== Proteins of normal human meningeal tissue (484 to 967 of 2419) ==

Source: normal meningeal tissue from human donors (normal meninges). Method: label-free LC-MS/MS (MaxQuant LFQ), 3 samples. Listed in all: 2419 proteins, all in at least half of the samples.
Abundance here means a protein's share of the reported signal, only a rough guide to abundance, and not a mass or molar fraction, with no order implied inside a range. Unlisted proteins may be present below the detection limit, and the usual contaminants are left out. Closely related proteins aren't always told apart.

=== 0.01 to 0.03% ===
- A0A1W2PNV4 – Actin-related protein 2/3 complex subunit 1A
- A1BG
- A2KBC8 – Anti-TeTox scFv
- A8K8U3 – Calcium-transporting ATPase
- AARS1
- ABHD10
- ACADVL
- ACLY
- ACO1
- ACP1
- ACTR1A
- AGT
- AHCY
- AHSA1
- AK3
- AKR1A1
- ALDH1A1
- ALDH4A1
- ANXA3
- ANXA7
- APCS
- APEH
- APMAP
- APOD
- APOH
- ARL6IP5
- ARL8B
- ARPC3
- ARPC5
- ASS1
- ATP1B3
- ATP5J2-PTCD1
- ATP6V0D1
- ATP6V1D
- ATP6V1E1
- ATP6V1H
- ATP8A1
- AUH
- B2R6W1 – cDNA, FLJ93143, highly similar to Homo sapiens complement component 7 (C7), mRNA
- B7Z539 – cDNA FLJ56954, highly similar to Inter-alpha-trypsin inhibitor heavy chain H1
- BCAT2
- BPGM
- C1QC
- C9
- CADPS
- CALB2
- CAPN2
- CAPZA2
- CBR3
- CCT3
- CCT7
- CD59
- CFL2
- CLIC4
- CLSTN1
- CNN3
- CNRIP1
- COL6A2
- CORO1A
- COX5A
- COX5B
- CPNE3
- CPT1A
- CRIP2
- CRYL1
- CTNNA2
- CUL3
- CYB5R1
- CYC1
- DBI
- DDAH2
- DDB1
- DDT/DDTL
- DECR1
- DHX9
- DKFZp686C11235
- DMXL2
- DNM1L
- DNM2
- ECI1
- EFHD1
- EHD1
- ENOPH1
- ENTPD1
- EPB41
- EPB42
- ERP29
- ESD
- EZR
- F2
- FAHD1
- FBLN1
- FKBP4
- FTH1
- GARS1
- GATD3
- GJA1
- GJB6
- GLS
- GMFB
- GMPR
- GNB2
- GPX1
- GPX4
- GSR
- HACD3
- HAGH
- HBG2
- HEBP1
- HIBADH
- HMGB1/HMGB1P1
- HNRNPA1
- HNRNPA3
- HNRNPD
- HNRNPL
- HP1BP3
- HSD17B10
- HSD17B12
- HSD17B4
- HSPA12A
- HSPA2
- HSPA4L
- IDH1
- IDH3B
- ILF3
- IMPA1
- IPO5
- ITGA1
- ITIH2
- ITIH3
- KCTD12
- KTN1
- LAMA5
- LAMC1
- LAP3
- LBP
- LCP1
- LGALS3
- LMNB2
- LTA4H
- LTF
- LUM
- MACROH2A1
- MAOB
- MAP2K1
- MAP4
- MAPRE3
- MAPT
- MARCKS
- MECP2
- MFGE8
- MGST3
- MIF
- MOG
- MRC1
- MVP
- MYADM
- MYL1
- MYO1C
- NAPA
- NAPG
- NCAM2
- NCEH1
- NCL
- NDRG1
- NDUFA12
- NDUFA13
- NDUFA4
- NDUFA8
- NDUFB10
- NDUFS2
- NDUFS3
- NDUFV1
- NID1
- NIPSNAP3A
- NUTF2
- OLA1
- OMG
- OXR1
- PAFAH1B1
- PALLD
- PCCA
- PCCB
- PCMT1
- PCYOX1
- PDGFRB
- PDIA4
- PDIA6
- PDXK
- PFKL
- PGLS
- PHGDH
- PITPNA
- PLCD1
- PLG
- PLS3
- PLXNA1
- PPA1
- PPM1G
- PPP1CB
- PPT1
- PRKAR2A
- PRKCA
- PRKCSH
- PRKDC
- PRNP
- PRPS1
- PSMA3
- PSMA4
- PSMA5
- PSMA6
- PSMA7
- PSMB5
- PSMD2
- PTPA
- PURA
- RAB10
- RAB14
- RAB18
- RAB2A
- RAB3C
- RAB7A
- RACK1
- RAP1A
- RNH1
- ROCK2
- RPL11
- RPL12
- RPL18
- RPL23A
- RPL27
- RPL3
- RPL4
- RPL8
- RPLP0
- RPN2
- RPS15A
- RPS18
- RPS19
- RPS2
- RPS20
- RPS23
- RPS27A
- RPS3A
- RPS7
- RPS8
- RPS9
- RPSA
- RRAS
- RSU1
- RTN1
- SCN2A
- SDHA
- SDHB
- SEPTIN2
- SEPTIN3
- SERPINF1
- SFN
- SFPQ
- SFXN1
- SFXN3
- SH3BGRL
- SH3GLB2
- SIRPA/SIRPB1
- SKP1
- SLC1A4
- SLC25A12
- SLC44A2
- SLC4A4
- SLC6A13
- SNAP25
- SNCB
- SND1
- SORBS1
- SPARCL1
- SQOR
- ST13/ST13P4/ST13P5
- STMN1
- STX1A
- SUCLA2
- SYNGR3
- SYNPO2
- SYP
- TALDO1
- TBC1D24
- TGFBI
- TGM2
- TP53I11
- TPP2
- TUBB8
- TUFM
- UBE2V1
- UGGT1
- UGP2
- UQCRB
- USP5
- VAMP2
- VPS13C
- VPS35
- WARS1
- YWHAH

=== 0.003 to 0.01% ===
- ACAA2
- ACADM
- ACAT2
- ACOT13
- ACOT9
- ADD2
- AHNAK2
- AIFM1
- ANXA11
- AP1B1
- APEX1
- APRT
- ARHGDIB
- ARPC1A
- ATP5MG
- ATP6V1C1
- ATP6V1F
- B2M
- BCAP31
- BDH1
- BLVRA
- C1QBP
- C1R
- C1S
- C4A
- CACYBP
- CARS1
- CD151
- CLIC1
- COPA
- CORO1B
- COTL1
- COX6C
- CUL5
- DCTN2
- DCXR
- DDX1
- DKK3
- DLAT
- DNAJC5
- DNPH1
- EEF1D
- EIF3A
- EIF4A1
- EPB41L1
- EPB41L2
- EPRS1
- ERLIN2
- FAM162A
- FLOT1
- GDAP1
- GGT5
- GLG1
- GNAI1
- GNAS
- GRIA2
- GYG1
- H0YC42 – Tumor protein D52
- H2AC21
- H2AZ2/H2AZ1
- HIBCH
- HINT1
- HLA-A
- HNRNPC
- HNRNPU
- HSDL2
- IGKC
- ILF2
- ILK
- ISYNA1
- ITGAV
- IVD
- KBTBD11
- KIF5C
- KNG1
- LAMA2
- LANCL2
- LASP1
- LHPP
- LONP1
- LPP
- LRG1
- LSAMP
- LTBP2
- LYZ
- MAG
- MAOA
- MAP6
- ME2
- MMUT
- MRGPRF
- MTCH1
- MTCH2
- MTHFD1
- MYL9
- NAGK
- NAP1L4
- NAXD
- NAXE
- NDUFA2
- NDUFA5
- NDUFS8
- NDUFV2
- NEXN
- NPM1
- NPTN
- OPCML
- PA2G4
- PACSIN2
- PAFAH1B2
- PAICS
- PAK1
- PARP1
- PC
- PCBP2
- PDE2A
- PDXP
- PEA15
- PGM2
- PHYHIPL
- PIN1
- PITHD1
- PITRM1
- PLXNB2
- PPP1R7
- PREPL
- PROS1
- PSAP
- PSMA1
- PSMA2
- PSMB1
- PSMB3
- PSMB6
- PSMD1
- PTN
- RAB1B
- RDX
- REEP5
- RNF213
- RPL10A
- RPL26
- RPL31
- RPL6
- RPL7
- RPL7A
- RPL9
- RPN1
- RPS10-NUDT3
- RPS13
- RPS14
- RPS16
- RPS17
- RPS6
- RUVBL1
- RYR2
- SAA1
- SCARB2
- SEPTIN8
- SEPTIN9
- SH3BGRL2
- SLC25A1
- SOD3
- SORD
- SSBP1
- SYNPR
- TAGLN3
- THBS1
- TIMP3
- TMED10
- TNC
- TOLLIP
- TPM4
- TPT1
- TSN
- TXN
- UQCRFS1/UQCRFS1P1
- VAT1L
- VDAC3
- VTN
- WDR7
- XPO7
- XRCC5
- XRCC6